Basal cell adhesion molecule (BCAM) in Equus caballus

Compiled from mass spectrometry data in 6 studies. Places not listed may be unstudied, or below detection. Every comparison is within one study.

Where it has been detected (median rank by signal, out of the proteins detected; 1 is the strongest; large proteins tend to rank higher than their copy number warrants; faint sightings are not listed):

- common digital extensor tendon [rank 230 of 3800 (1 study)]
- superficial digital flexor tendon [rank 270 of 4600 (1 study)]
- deep digital flexor tendon [rank 300 of 3900 (1 study)]
- seminal plasma [rank 200 of 550 (1 study)]
- left ventricle [rank 690 of 4500 (1 study)]
- right ventricle [rank 760 of 4600 (1 study)]
- left atrium [rank 1100 of 3100 (3 studies, 720 to 1800)]
- right atrium [rank 1400 of 3900 (2 studies, 870 to 1900)]
- endometrium [rank 1300 of 2000 (1 study)]